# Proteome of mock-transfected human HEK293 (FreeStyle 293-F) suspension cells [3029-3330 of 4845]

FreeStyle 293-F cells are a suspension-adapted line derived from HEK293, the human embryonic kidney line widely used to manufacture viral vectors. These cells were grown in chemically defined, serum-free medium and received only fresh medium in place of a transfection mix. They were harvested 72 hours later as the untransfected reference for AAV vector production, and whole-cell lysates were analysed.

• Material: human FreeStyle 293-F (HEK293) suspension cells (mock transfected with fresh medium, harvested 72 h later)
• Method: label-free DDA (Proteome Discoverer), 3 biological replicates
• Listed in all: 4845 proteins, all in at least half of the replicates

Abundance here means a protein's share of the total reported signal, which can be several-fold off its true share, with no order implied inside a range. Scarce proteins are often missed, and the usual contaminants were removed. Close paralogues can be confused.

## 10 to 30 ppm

| gene name | name |
| --- | --- |
| AAK1 | AP2-associated protein kinase 1 |
| AAMDC | Mth938 domain-containing protein |
| ADAM9 | Disintegrin and metalloproteinase domain-containing protein 9 |
| ADD3 | Gamma-adducin |
| ADGRG6 | Adhesion G-protein coupled receptor G6 |
| ADGRL2 | Adhesion G protein-coupled receptor L2 |
| ADPGK | ADP-dependent glucokinase |
| AGRN | Agrin |
| AK6 | Adenylate kinase isoenzyme 6 |
| AKAP17A | A-kinase anchor protein 17A |
| AKAP8 | A-kinase anchor protein 8 |
| ANKMY2 | Ankyrin repeat and MYND domain-containing protein 2 |
| ANKRD28 | Serine/threonine-protein phosphatase 6 regulatory ankyrin repeat subunit A |
| ANKRD40 | Ankyrin repeat domain-containing protein 40 |
| ANLN | Anillin |
| ANOS1 | Anosmin-1 |
| AP1S1 | AP complex subunit sigma |
| APC | Adenomatous polyposis coli protein |
| ARF6 | ADP-ribosylation factor 6 |
| ARHGAP17 | Rho GTPase-activating protein 17 |
| ARID3B | AT-rich interactive domain-containing protein 3B |
| ARPC5L | Actin-related protein 2/3 complex subunit 5-like protein |
| ATG7 | Ubiquitin-like modifier-activating enzyme ATG7 |
| ATP2B1 | Plasma membrane calcium-transporting ATPase 1 |
| ATP5MF | ATP synthase F(0) complex subunit f, mitochondrial |
| ATP5PF | ATP synthase peripheral stalk subunit F6, mitochondrial |
| ATP6AP2 | ATPase H(+)-transporting lysosomal accessory protein 2 |
| ATP6V0A1 | V-type proton ATPase 116 kDa subunit a 1 |
| ATP6V1D | V-type proton ATPase subunit D |
| B4GALT3 | Beta-1,4-galactosyltransferase 3 |
| BCKDK | Branched-chain alpha-ketoacid dehydrogenase kinase |
| BOD1L1 | Biorientation of chromosomes in cell division protein 1-like 1 |
| BPHL | Serine hydrolase BPHL |
| BRCC3 | Lys-63-specific deubiquitinase BRCC36 |
| C19orf53 | Leydig cell tumor 10 kDa protein homolog |
| C9orf78 | Splicing factor C9orf78 |
| CC2D1A | Coiled-coil and C2 domain-containing protein 1A |
| CCDC12 | Coiled-coil domain-containing protein 12 |
| CCDC134 | Coiled-coil domain-containing protein 134 |
| CCDC50 | Coiled-coil domain-containing protein 50 |
| CCDC51 | Mitochondrial potassium channel |
| CCDC88A | Girdin |
| CCNH | Cyclin-H |
| CCNK | Cyclin-K |
| CCS | Copper chaperone for superoxide dismutase |
| CEP170B | Centrosomal protein of 170 kDa protein B |
| CEP290 | Centrosomal protein of 290 kDa |
| CETN2 | Centrin-2 |
| CFAP298 | Cilia- and flagella-associated protein 298 |
| CHD1L | Chromodomain-helicase-DNA-binding protein 1-like |
| CHML | Rab proteins geranylgeranyltransferase component A 2 |
| CHRAC1 | Chromatin accessibility complex protein 1 |
| CHRD | Chordin |
| CMC1 | COX assembly mitochondrial protein homolog |
| CNTN1 | Contactin-1 |
| COL18A1 | Collagen alpha-1(XVIII) chain |
| CUTC | Copper homeostasis protein cutC homolog |
| CWC22 | Pre-mRNA-splicing factor CWC22 homolog |
| CXorf38 | Uncharacterized protein CXorf38 |
| DAG1 | Dystroglycan 1 |
| DCK | Deoxycytidine kinase |
| DCP1A | mRNA-decapping enzyme 1A |
| DCTN5 | Dynactin subunit 5 |
| DDX10 | Probable ATP-dependent RNA helicase DDX10 |
| DHTKD1 | 2-oxoadipate dehydrogenase complex component E1 |
| DLGAP5 | Disks large-associated protein 5 |
| DNAH17 | Dynein axonemal heavy chain 17 |
| DNAJC21 | DnaJ homolog subfamily C member 21 |
| DPCD | Protein DPCD |
| DPH2 | 2-(3-amino-3-carboxypropyl)histidine synthase subunit 2 |
| EIF4E2 | Eukaryotic translation initiation factor 4E type 2 |
| ELP3 | Elongator complex protein 3 |
| EMC3 | ER membrane protein complex subunit 3 |
| EMC8 | ER membrane protein complex subunit 8 |
| EPHA6 | Ephrin type-A receptor 6 |
| ERCC2 | General transcription and DNA repair factor IIH helicase subunit XPD |
| ESF1 | ESF1 homolog |
| FAM169A | Soluble lamin-associated protein of 75 kDa |
| FAM177A1 | Protein FAM177A1 |
| FAM20B | Glycosaminoglycan xylosylkinase |
| FAR1 | Fatty acyl-CoA reductase 1 |
| FLYWCH2 | FLYWCH family member 2 |
| FN1 | Fibronectin |
| FOXK1 | Forkhead box protein K1 |
| FOXK2 | Forkhead box protein K2 |
| GABPA | GA-binding protein alpha chain |
| GAK | Cyclin-G-associated kinase |
| GALE | UDP-glucose 4-epimerase |
| GATC | Glutamyl-tRNA(Gln) amidotransferase subunit C, mitochondrial |
| GEMIN6 | Gem-associated protein 6 |
| GGPS1 | Geranylgeranyl pyrophosphate synthase |
| GLB1 | Beta-galactosidase |
| GNAI2 | Guanine nucleotide-binding protein G(i) subunit alpha-2 |
| GNB4 | Guanine nucleotide-binding protein subunit beta-4 |
| GOLGA5 | Golgin subfamily A member 5 |
| GPALPP1 | GPALPP motifs-containing protein 1 |
| GPATCH8 | G patch domain-containing protein 8 |
| GPSM1 | G-protein-signaling modulator 1 |
| GTF2E2 | Transcription initiation factor IIE subunit beta |
| H2AC21 | Histone H2A type 2-B |
| HARS2 | Histidine--tRNA ligase |
| HAX1 | HCLS1-associated protein X-1 |
| HPF1 | Histone PARylation factor 1 |
| HSBP1 | Heat shock factor-binding protein 1 |
| HSDL1 | Inactive hydroxysteroid dehydrogenase-like protein 1 |
| HSPA13 | Heat shock 70 kDa protein 13 |
| HTRA1 | Serine protease HTRA1 |
| IER3IP1 | Immediate early response 3-interacting protein 1 |
| IGSF8 | Immunoglobulin superfamily member 8 |
| INTS2 | Integrator complex subunit 2 |
| INTS3 | Integrator complex subunit 3 |
| IWS1 | Protein IWS1 homolog |
| JUP | Junction plakoglobin |
| KIF3A | Kinesin-like protein KIF3A |
| L2HGDH | L-2-hydroxyglutarate dehydrogenase, mitochondrial |
| LAMA4 | Laminin subunit alpha-4 |
| LAMTOR3 | Ragulator complex protein LAMTOR3 |
| LCLAT1 | Lysocardiolipin acyltransferase 1 |
| LDLR | Low-density lipoprotein receptor |
| LGALS3 | Galectin-3 |
| LIMD1 | LIM domain-containing protein 1 |
| LIN7A | Protein lin-7 homolog A |
| LOC101060521 | DNA-directed RNA polymerase III subunit RPC5 |
| LRATD2 | Protein LRATD2 |
| LRRC41 | Leucine-rich repeat-containing protein 41 |
| LSM1 | U6 snRNA-associated Sm-like protein LSm1 |
| LSR | Lipolysis-stimulated lipoprotein receptor |
| LUZP1 | Leucine zipper protein 1 |
| MAGT1 | Dolichyl-diphosphooligosaccharide--protein glycosyltransferase subunit MAGT1 |
| MAN1A2 | Mannosyl-oligosaccharide 1,2-alpha-mannosidase IB |
| MAN1B1 | Endoplasmic reticulum mannosyl-oligosaccharide 1,2-alpha-mannosidase |
| MANBA | Beta-mannosidase |
| MAP1A | Microtubule-associated protein 1A |
| MAP2K7 | Dual specificity mitogen-activated protein kinase kinase 7 |
| MAP3K5 | Mitogen-activated protein kinase kinase kinase 5 |
| MARCHF5 | E3 ubiquitin-protein ligase MARCHF5 |
| MARK3 | MAP/microtubule affinity-regulating kinase 3 |
| MATN3 | Matrilin-3 |
| MCRIP1 | Mapk-regulated corepressor-interacting protein 1 |
| MDP1 | Magnesium-dependent phosphatase 1 |
| MED17 | Mediator of RNA polymerase II transcription subunit 17 |
| MED20 | Mediator of RNA polymerase II transcription subunit 20 |
| MEMO1 | Protein MEMO1 |
| MFF | Mitochondrial fission factor |
| MGAT1 | Alpha-1,3-mannosyl-glycoprotein 2-beta-N-acetylglucosaminyltransferase |
| MGMT | 6-O-methylguanine-DNA methyltransferase |
| MICU1 | Calcium uptake protein 1, mitochondrial |
| MMP2 | 72 kDa type IV collagenase |
| MOSPD2 | Motile sperm domain-containing protein 2 |
| MPDU1 | Mannose-P-dolichol utilization defect 1 protein |
| MPHOSPH6 | M-phase phosphoprotein 6 |
| MRPL32 | Large ribosomal subunit protein bL32m |
| MRPL33 | Large ribosomal subunit protein bL33m |
| MRPL34 | Large ribosomal subunit protein bL34m |
| MRPL55 | Large ribosomal subunit protein mL55 |
| MRRF | Ribosome-recycling factor, mitochondrial |
| MTARC1 | Mitochondrial amidoxime-reducing component 1 |
| MTF2 | Metal-response element-binding transcription factor 2 |
| MTX3 | Metaxin-3 |
| MYH14 | Myosin-14 |
| NAA20 | N-acetyltransferase 5 (ARD1 homolog, S. cerevisiae), isoform CRA_a |
| NAA35 | N-alpha-acetyltransferase 35, NatC auxiliary subunit |
| NCBP2 | Nuclear cap-binding protein subunit 2 |
| NDUFB6 | Complex I-B17 |
| NENF | Neudesin |
| NFU1 | NFU1 iron-sulfur cluster scaffold homolog, mitochondrial |
| NIBAN2 | Protein Niban 2 |
| NIFK | MKI67 FHA domain-interacting nucleolar phosphoprotein |
| NIPSNAP3A | Protein NipSnap homolog 3A |
| NOP14 | Nucleolar protein 14 |
| NOVA2 | RNA-binding protein Nova-2 |
| NSUN5 | 28S rRNA (cytosine-C(5))-methyltransferase |
| NUBP2 | Cytosolic Fe-S cluster assembly factor NUBP2 |
| NUDCD1 | NudC domain-containing protein 1 |
| NUDT16 | U8 snoRNA-decapping enzyme |
| NUSAP1 | Nucleolar and spindle-associated protein 1 |
| OGFOD3 | 2-oxoglutarate and iron-dependent oxygenase domain-containing protein 3 |
| ORC2 | Origin recognition complex subunit 2 |
| ORC4 | Origin recognition complex subunit 4 |
| PAIP2 | Polyadenylate-binding protein-interacting protein 2 |
| PALD1 | Paladin |
| PCSK1N | ProSAAS |
| PDE6D | Retinal rod rhodopsin-sensitive cGMP 3',5'-cyclic phosphodiesterase subunit delta |
| PDPR | Pyruvate dehydrogenase phosphatase regulatory subunit, mitochondrial |
| PEX3 | Peroxisomal biogenesis factor 3 |
| PI4KA | Phosphatidylinositol 4-kinase alpha |
| PI4KB | Phosphatidylinositol 4-kinase beta |
| PIP4P1 | Type 1 phosphatidylinositol 4,5-bisphosphate 4-phosphatase |
| PLEC | Plectin |
| PML | Protein PML |
| PNPLA6 | Patatin-like phospholipase domain-containing protein 6 |
| POLR2A | DNA-directed RNA polymerase II subunit RPB1 |
| POLR2C | DNA-directed RNA polymerase II subunit RPB3 |
| POLR3A | DNA-directed RNA polymerase III subunit RPC1 |
| POM121C | Nuclear envelope pore membrane protein POM 121C |
| PPFIA1 | Liprin-alpha-1 |
| PPP2R5E | Serine/threonine-protein phosphatase 2A 56 kDa regulatory subunit epsilon isoform |
| PRCC | Proline-rich protein PRCC |
| PTP4A2 | Protein tyrosine phosphatase type IVA 2 |
| PWP1 | Periodic tryptophan protein 1 homolog |
| QRSL1 | Glutamyl-tRNA(Gln) amidotransferase subunit A, mitochondrial |
| QSOX1 | Sulfhydryl oxidase 1 |
| RAB11FIP1 | Rab11 family-interacting protein 1 |
| RABEP1 | Rab GTPase-binding effector protein 1 |
| RABEPK | Rab9 effector protein with kelch motifs |
| RABGGTB | Geranylgeranyl transferase type-2 subunit beta |
| RABL3 | Rab-like protein 3 |
| RACGAP1 | Rac GTPase-activating protein 1 |
| RAP2B | Ras-related protein Rap-2b |
| RBM12B | RNA-binding protein 12B |
| RBPJ | Recombining binding protein suppressor of hairless |
| REPS1 | RalBP1-associated Eps domain-containing protein 1 |
| RHOG | Rho-related GTP-binding protein RhoG |
| RIDA | 2-iminobutanoate/2-iminopropanoate deaminase |
| RMDN3 | Regulator of microtubule dynamics protein 3 |
| RMND5A | E3 ubiquitin-protein transferase RMND5A |
| RPAP1 | RNA polymerase II-associated protein 1 |
| RPIA | Ribose-5-phosphate isomerase |
| RPP40 | Ribonuclease P protein subunit p40 |
| RPS27L | Ribosomal protein eS27-like |
| RPTOR | Regulatory-associated protein of mTOR |
| RRP9 | U3 small nucleolar RNA-interacting protein 2 |
| RUFY1 | RUN and FYVE domain-containing protein 1 |
| RWDD4 | RWD domain containing 4A |
| SCAMP4 | Secretory carrier-associated membrane protein 4 |
| SDF2L1 | Stromal cell-derived factor 2-like protein 1 |
| SDHD | Succinate dehydrogenase [ubiquinone] cytochrome b small subunit, mitochondrial |
| SEMA3C | Semaphorin-3C |
| SEPTIN6 | Septin-6 |
| SERPINB1 | Leukocyte elastase inhibitor |
| SERPINF1 | Pigment epithelium-derived factor |
| SFSWAP | Splicing factor, suppressor of white-apricot homolog |
| SFXN4 | Sideroflexin-4 |
| SH3BP1 | SH3 domain-binding protein 1 |
| SLC25A12 | Electrogenic aspartate/glutamate antiporter SLC25A12, mitochondrial |
| SLC25A17 | Peroxisomal membrane protein PMP34 |
| SLC25A20 | Mitochondrial carnitine/acylcarnitine carrier protein |
| SLC39A7 | Zinc transporter SLC39A7 |
| SMAD2 | Mothers against decapentaplegic homolog 2 |
| SMPD4 | Sphingomyelin phosphodiesterase 4 |
| SNF8 | Vacuolar-sorting protein SNF8 |
| SNX4 | Sorting nexin-4 |
| SPON1 | Spondin-1 |
| SPTLC2 | Serine palmitoyltransferase 2 |
| SPTY2D1 | Protein SPT2 homolog |
| SQSTM1 | Sequestosome-1 |
| SRGAP2 | SLIT-ROBO Rho GTPase-activating protein 2 |
| STAT5A | Signal transducer and activator of transcription |
| STRIP1 | Striatin-interacting protein 1 |
| STX17 | Syntaxin-17 |
| STXBP2 | Syntaxin-binding protein 2 |
| SUPT4H1 | Transcription elongation factor SPT4 |
| SWAP70 | Switch-associated protein 70 |
| SYNE2 | Nesprin-2 |
| SZRD1 | SUZ RNA-binding domain-containing |
| TBC1D9B | TBC1 domain family member 9B |
| TCEAL4 | Transcription elongation factor A protein-like 4 |
| THSD4 | Thrombospondin type-1 domain-containing protein 4 |
| THUMPD3 | tRNA (guanine(6)-N(2))-methyltransferase THUMP3 |
| TIMELESS | Protein timeless homolog |
| TIMM29 | Mitochondrial import inner membrane translocase subunit Tim29 |
| TIMM9 | Mitochondrial import inner membrane translocase subunit Tim9 |
| TIMMDC1 | Complex I assembly factor TIMMDC1, mitochondrial |
| TMEM126A | Transmembrane protein 126A |
| TMEM161A | Transmembrane protein 161A |
| TMSB4X | Thymosin beta-4 |
| TOMM20 | Mitochondrial import receptor subunit TOM20 homolog |
| TOX4 | TOX high mobility group box family member 4 |
| TRUB1 | Pseudouridylate synthase TRUB1 |
| TSPAN3 | Tetraspanin-3 |
| TSSC4 | U5 small nuclear ribonucleoprotein TSSC4 |
| TTC9C | Tetratricopeptide repeat protein 9C |
| TTF2 | Transcription termination factor 2 |
| TXN2 | Thioredoxin, mitochondrial |
| TXNL4A | Thioredoxin-like protein 4A |
| UACA | Uveal autoantigen with coiled-coil domains and ankyrin repeats |
| UQCC6 | Ubiquinol-cytochrome c reductase complex assembly factor 6 |
| URI1 | Unconventional prefoldin RPB5 interactor 1 |
| USP22 | Ubiquitin carboxyl-terminal hydrolase 22 |
| USP48 | Ubiquitin carboxyl-terminal hydrolase 48 |
| VARS2 | Valyl-tRNA synthetase |
| VMP1 | Vacuole membrane protein 1 |
| VPS18 | Vacuolar protein sorting-associated protein 18 homolog |
| VPS4B | Vacuolar protein sorting-associated protein 4B |
| VPS52 | Vacuolar protein sorting-associated protein 52 homolog |
| VPS53 | Vacuolar protein sorting-associated protein 53 homolog |
| WAC | WW domain-containing adapter protein with coiled-coil |
| WASHC4 | WASH complex subunit 4 |
| WASHC5 | WASH complex subunit 5 |
| WDR41 | WD repeat-containing protein 41 |
| WFS1 | Wolframin |
| WTAP | Pre-mRNA-splicing regulator WTAP |
| XPO4 | Exportin-4 |
| YIF1B | Protein YIF1B |
| YIPF3 | Protein YIPF3 |
| ZCCHC8 | Zinc finger CCHC domain-containing protein 8 |
| ZFP91 | E3 ubiquitin-protein ligase ZFP91 |
| ZMAT2 | Zinc finger matrin-type protein 2 |
| ZNF330 | Zinc finger protein 330 |
| ZNF428 | Zinc finger protein 428 |
| ZNF768 | Zinc finger protein 768 |
| ZNF830 | Zinc finger protein 830 |